# Homo sapiens LYPLA1 (Acyl-protein thioesterase 1) (entries 1 to 233 of 934)

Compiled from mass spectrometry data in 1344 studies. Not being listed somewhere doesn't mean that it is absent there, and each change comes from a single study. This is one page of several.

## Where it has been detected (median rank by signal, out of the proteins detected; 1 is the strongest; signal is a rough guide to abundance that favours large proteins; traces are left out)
H460 cells — #180 of 6500 (1 study)
NCI-H660 cells — #300 of 9500 (1 study)
LP-1 cells — #330 of 8100 (1 study)
SW1463 cells — #340 of 8600 (1 study)
SCaBER cells — #270 of 5400 (1 study)
OPM-2 cells — #380 of 8100 (1 study)
blood — #270 of 3400 (1 study)
skin organoid epidermis — #400 of 7100 (1 study)
KG-1 cells — #390 of 6000 (1 study)
skin-derived mast cells — #330 of 4100 (1 study)
lung endothelial cells — #470 of 8500 (1 study)
kidney endothelial cells — #480 of 8500 (1 study)
HEL cells — #390 of 5500 (1 study)
JJN-3 cells — #490 of 8400 (1 study)
H441 cells — #460 of 7600 (3 studies, 410 to 900)
germinal vesicle oocytes — #420 of 6000 (1 study)
liver metastasis — #450 of 7000 (1 study)
mammary xenograft tumor (Homo sapiens with Mus musculus) — #490 of 8100 (1 study)
MEG-01 cells — #460 of 7300 (2 studies, 260 to 670)
organotypic epidermis — #450 of 6700 (1 study)
liver endothelial cells — #510 of 8400 (1 study)
colorectal adenoma — #410 of 5200 (2 studies, 410 to 420)
2-cell embryo — #450 of 6100 (1 study)
cardiac endothelial cells — #530 of 8400 (1 study)
brain endothelial cells — #540 of 8500 (1 study)
H1299 cells — #510 of 7300 (3 studies, 320 to 680)
rectal cancer — #380 of 4000 (1 study)
blood outgrowth endothelial cells — #540 of 8300 (1 study)
NIH:OVCAR-3 cells — #430 of 4900 (1 study)
EBC-1 cells — #460 of 5000 (2 studies, 390 to 530)
A2780 cells — #520 of 6100 (4 studies, 460 to 600)
ME-1 cells — #520 of 5800 (1 study)
jejunal enterocytes — #540 of 6200 (1 study)
ES-2 cells — #480 of 4800 (1 study)
prostate tumor orthograft (Homo sapiens with Mus musculus) — #390 of 3000 (1 study)
KM12SM cells — #590 of 6700 (1 study)
interventricular septum — #530 of 5400 (1 study)
endothelial colony forming cells — #660 of 8300 (1 study)
NCI-H929 cells — #670 of 8500 (1 study)
stratum corneum — #440 of 3500 (1 study)
MOLM-13 cells — #510 of 4800 (4 studies, 400 to 570)
IGROV1 cells — #530 of 5200 (1 study)
RS4;11 cells — #580 of 5800 (1 study)
HCC1937 cells — #490 of 4100 (1 study)
lung adenocarcinoma cells — #650 of 7100 (2 studies, 410 to 900)
jejunal mucosa — #630 of 6400 (1 study)
iPSC-derived macrophages — #530 of 4500 (4 studies, 430 to 1700)
KURAMOCHI cells — #570 of 5100 (1 study)
chronic lymphocytic leukemia cells — #490 of 3800 (3 studies, 240 to 600)
epidermal keratinocytes — #410 of 2600 (2 studies, 320 to 500)
prostate cancer organoids — #700 of 7100 (1 study)
prostate cancer cells — #700 of 7100 (3 studies, 600 to 1400)
leukemic stem/progenitor cells — #740 of 7800 (1 study)
lymphoma cell lines — #810 of 9100 (1 study)
patient-derived tumoroids — #690 of 6600 (1 study)
SK-N-BE(2)-C cells — #580 of 4700 (1 study)
trophectoderm-like cells — #790 of 8600 (1 study)
MV4-11 cells — #680 of 6300 (6 studies, 250 to 1100)
KM12C cells — #710 of 6800 (1 study)
epidermis of skin equivalent — #530 of 3700 (1 study)
neural stem cells — #820 of 8400 (2 studies, 650 to 980)
sweat — #270 of 920 (2 studies)
MM.1S cells — #670 of 5600 (8 studies, middle half 590 to 1200)
A431 cells — #710 of 6200 (4 studies, 350 to 950)
colon goblet cells — #740 of 6800 (1 study)
VCaP cells — #720 of 6300 (2 studies, 260 to 1200)
OCI-AML2 cells — #660 of 5200 (2 studies, 500 to 820)
HCT-15 cells — #710 of 5900 (2 studies, 610 to 820)
skin tumor — #760 of 6500 (1 study)
SKM-1 cells — #750 of 6000 (1 study)
hepatocyte-like cells — #550 of 3300 (1 study)
PLB-985 cells — #740 of 5900 (1 study)
pancreatic ductal adenocarcinoma xenograft (Homo sapiens with Mus musculus) — #510 of 2800 (1 study)
NCI-H2030 cells — #730 of 5600 (2 studies, 720 to 740)
EA.hy926 cells — #860 of 7900 (2 studies, 750 to 980)
jejunal enteroids — #820 of 6700 (1 study)
JHOC-5 cells — #840 of 6900 (2 studies, 500 to 1200)
DU145 cells — #800 of 6200 (2 studies, 750 to 840)
induced neurons — #780 of 5900 (5 studies, 720 to 1500)
mobilized peripheral blood CD34+ cells — #930 of 8300 (1 study)
hepatic progenitor cells — #600 of 3400 (1 study)
right ventricle myocardium — #530 of 2600 (1 study)
aortic endothelial cells — #810 of 6100 (2 studies, 500 to 1100)
blastocyst — #780 of 5800 (1 study)
HEK293A cells — #680 of 4400 (1 study)
OE19 cells — #590 of 3200 (1 study)
KG-1a cells — #810 of 6000 (1 study)
peripheral blood mononuclear cells — #800 of 5900 (5 studies, 410 to 1700)
SIG-M5 cells — #810 of 5800 (1 study)
HAP1 cells — #890 of 7000 (12 studies, middle half 670 to 1800)
K562 cells — #810 of 5800 (23 studies, middle half 660 to 1100)
choroid plexus organoids — #840 of 6300 (1 study)
AML cells — #810 of 5800 (4 studies, 590 to 3700)
placenta barrier model — #900 of 7000 (1 study)
OVCAR-8 cells — #830 of 6000 (3 studies, 660 to 960)
HMy2.C1R cells — #940 of 7700 (1 study)
platelets — #600 of 3100 (7 studies, 390 to 1500)
HT-29 cells — #910 of 7100 (6 studies, 370 to 3300)
primary hepatocytes — #760 of 4900 (3 studies, 640 to 850)
LNCaP cells — #780 of 5000 (8 studies, middle half 580 to 960)
SEM cells — #1000 of 8100 (1 study)
tear fluid — #570 of 2700 (6 studies, 250 to 1100)
sperm — #640 of 3300 (8 studies, middle half 560 to 820)
THP-1 cells — #760 of 4400 (19 studies, middle half 670 to 1200)
telencephalic organoids — #870 of 5900 (1 study)
bone marrow — #700 of 3800 (2 studies, 630 to 780)
AsPC-1 cells — #720 of 4000 (3 studies, 660 to 1500)
OCI-AML3 cells — #750 of 4300 (3 studies, 730 to 790)
ovarian tumor — #980 of 7300 (3 studies, 870 to 1400)
pancreatic neuroendocrine neoplasm — #960 of 7000 (1 study)
HSC-6 cells — #660 of 3200 (1 study)
HL-60 cells — #850 of 5400 (5 studies, 560 to 3700)
monocyte-derived mature dendritic cells — #730 of 3900 (1 study)
monocyte-derived mature dendritic cells (Homo sapiens with Human alphaherpesvirus 2) — #730 of 3900 (1 study)
kidney tubules — #830 of 5000 (1 study)
monocyte-derived mature dendritic cells (Homo sapiens with Human alphaherpesvirus 1) — #750 of 3900 (1 study)
iPSC-derived microglia — #830 of 4800 (4 studies, 440 to 1400)
iPSC-derived midbrain dopaminergic neurons — #990 of 6800 (2 studies, 700 to 1300)
coronary artery endothelial cells — #760 of 3900 (4 studies, 640 to 1800)
Mono-Mac-6 cells — #940 of 6000 (1 study)
PL-21 cells — #920 of 5700 (1 study)
SW620 cells — #980 of 6500 (5 studies, 520 to 2000)
mature monocyte-derived dendritic cells (Homo sapiens with human herpesvirus 2) — #760 of 3800 (1 study)
mature monocyte-derived dendritic cells — #760 of 3800 (1 study)
SK-N-BE(2) cells — #990 of 6600 (2 studies, 570 to 1400)
Ramos cells — #820 of 4500 (5 studies, 410 to 3400)
A375R cells — #920 of 5600 (1 study)
retina — #790 of 4100 (2 studies, 530 to 1000)
EOL-1 cells — #940 of 5900 (1 study)
CD4+ T cells — #1100 of 7700 (3 studies, 1000 to 1200)
iPSC-derived dopaminergic neurons — #1200 of 8800 (1 study)
NT2 cells — #970 of 6100 (2 studies, 540 to 1400)
SK-MEL-2 cells — #1000 of 6600 (1 study)
SK-MEL-147 cells — #1100 of 8000 (1 study)
epithelial cells — #670 of 2900 (1 study)
bronchial epithelial cells (Homo sapiens with Severe acute respiratory syndrome-related coronavirus) — #920 of 5400 (1 study)
intestinal organoid monolayers (Homo sapiens with microbial community) — #1000 of 6300 (1 study)
QBI-293 cells — #1100 of 7000 (1 study)
PSN1 cells — #1200 of 8900 (1 study)
HEK293 Flp-In cells — #1200 of 8400 (1 study)
naive B cells — #730 of 3300 (2 studies, 360 to 1100)
intrahepatic cholangiocarcinoma cell lines — #650 of 2700 (1 study)
epidermis — #550 of 1900 (3 studies, 410 to 980)
skin mast cells — #690 of 2900 (1 study)
blood neutrophils — #750 of 3500 (10 studies, middle half 560 to 960)
SQ20B cells — #720 of 3200 (1 study)
melanoma — #1100 of 7300 (3 studies, 730 to 2500)
iPSC-derived cardiomyocytes — #990 of 6000 (7 studies, 450 to 1700)
LPS141 cells — #1000 of 6600 (1 study)
SeAx cells — #760 of 3500 (1 study)
EGI-1 cells — #980 of 5800 (1 study)
786-O cells — #450 of 1200 (2 studies, 7 to 880)
MM6 cells — #990 of 5900 (1 study)
small airway — #660 of 2600 (1 study)
cardiac organoids — #950 of 5200 (2 studies, 860 to 1000)
hair shaft — #270 of 440 (1 study)
HBEC3-KT cells — #890 of 4600 (1 study)
induced pluripotent stem cells — #1100 of 7200 (19 studies, middle half 990 to 1600)
mature monocyte-derived dendritic cells (Homo sapiens with human herpesvirus 1) — #810 of 3800 (1 study)
HEL92.1.7 cells — #1000 of 5800 (1 study)
neutrophils — #740 of 3100 (4 studies, 480 to 1200)
RT-112 cells — #670 of 2600 (2 studies, 36 to 1300)
colon cancer cells — #1000 of 6100 (1 study)
iPSC-derived midbrain progenitor cells — #1100 of 6700 (1 study)
MCF10A cells — #900 of 4500 (10 studies, middle half 750 to 1400)
Caki-1 cells — #630 of 2200 (3 studies, 600 to 1100)
neural progenitor cells — #1100 of 6500 (4 studies, 870 to 2000)
honeycomb cyst airway — #800 of 3500 (1 study)
THP-1 macrophages — #860 of 4000 (10 studies, middle half 660 to 1300)
macrophages — #820 of 3600 (2 studies, 580 to 1100)
NT2-D1 cells — #940 of 4800 (1 study)
pancreatic stellate cells — #880 of 4200 (1 study)
drain fluid — #520 of 1500 (1 study)
ocular surface — #540 of 1600 (1 study)
umbilical vein endothelial cells — #1000 of 5400 (5 studies, 610 to 1400)
endometrial organoids — #440 of 1100 (1 study)
CD4+ CAR-T cells — #980 of 5100 (1 study)
intervertebral disc — #510 of 1400 (1 study)
T cells — #800 of 3300 (6 studies, 650 to 3000)
brain microvascular endothelial cells — #960 of 4900 (5 studies, 870 to 2000)
HUVEC — #1100 of 6000 (7 studies, 580 to 1500)
iPSC-derived endothelial cells — #1100 of 6700 (1 study)
adipose tissue mast cells — #760 of 3000 (1 study)
intestinal epithelial cell monolayers — #1000 of 5500 (1 study)
UPMM2 cells — #760 of 3000 (1 study)
A1847 cells — #920 of 4400 (1 study)
tumor interstitial fluid — #660 of 2200 (1 study)
bronchial epithelial cells (Homo sapiens with Severe acute respiratory syndrome coronavirus 2) — #1000 of 5400 (1 study)
pluripotent stem cells — #1100 of 5600 (1 study)
N/TERT keratinocytes — #970 of 4700 (1 study)
occipital artery — #920 of 4200 (1 study)
KBM-7 cells — #1200 of 7500 (1 study)
BT-474 cells — #1100 of 5800 (4 studies, 510 to 2300)
gingival crevicular fluid (Homo sapiens with microbial community) — #710 of 2500 (1 study)
left ventricle — #1000 of 5000 (5 studies, 600 to 1400)
liver — #980 of 4700 (21 studies, middle half 830 to 1200)
alveoli — #540 of 1400 (1 study)
BE(2)-C cells — #1100 of 5400 (2 studies, 400 to 1700)
breast tumor — #920 of 4100 (7 studies, 150 to 1100)
UT-7 cells — #1100 of 5900 (1 study)
hepatocyte spheroids — #820 of 3200 (3 studies, 780 to 850)
Flp-In 293 cells — #1300 of 7700 (1 study)
urinary bladder — #980 of 4600 (1 study)
IMR-90 cells — #1300 of 7500 (1 study)
iPSC-derived cardiomyocyte differentiation culture — #960 of 4400 (1 study)
dermal microvascular endothelial cells — #1200 of 6700 (2 studies, 670 to 1700)
OVSAHO cells — #1000 of 5000 (1 study)
Panc-1 cells — #1100 of 5600 (8 studies, middle half 960 to 1200)
LS174T cells — #1000 of 4700 (2 studies, 770 to 1200)
T47D cells — #960 of 4300 (8 studies, middle half 590 to 1500)
bladder cancer cell lines — #1000 of 4900 (1 study)
A549 cells (Homo sapiens with Influenza A virus) — #1200 of 7100 (4 studies, 860 to 3200)
bone marrow plasma cells — #1000 of 4900 (2 studies, 490 to 1600)
iPS cells — #920 of 3800 (4 studies, 880 to 940)
adrenal gland — #1200 of 6300 (3 studies, 820 to 1300)
OCI-AML5 cells — #1100 of 5900 (1 study)
A549 cells — #1200 of 6200 (29 studies, middle half 910 to 1800)
peripheral blood leukemia cells — #1100 of 5600 (3 studies, 1000 to 1200)
UPMM3 cells — #840 of 3200 (1 study)
KMS-34 cells — #1000 of 4700 (1 study)
head and neck squamous cell carcinoma tumor — #1400 of 9200 (1 study)
exocrine pancreas — #1100 of 5800 (2 studies, 980 to 1300)
maternal-fetal contact region — #520 of 1200 (1 study)
NCI-H1975 cells — #1300 of 7900 (1 study)
bronchial epithelial cells — #920 of 3700 (3 studies, 860 to 1000)
uterine fluid — #740 of 2400 (1 study)
A549 cells (Homo sapiens with Influenza B virus) — #1100 of 5300 (1 study)
carotid artery — #710 of 2200 (1 study)
Kasumi-1 cells — #1000 of 4500 (3 studies, 1000 to 1800)
Huh7 cells — #1300 of 7000 (12 studies, middle half 950 to 2400)
transplanted colon organoids — #1100 of 4700 (1 study)
THP-1 cells (Homo sapiens with Mycobacterium marinum) — #850 of 3100 (1 study)
NCI-H23 cells — #1100 of 5400 (2 studies, 1100 to 1200)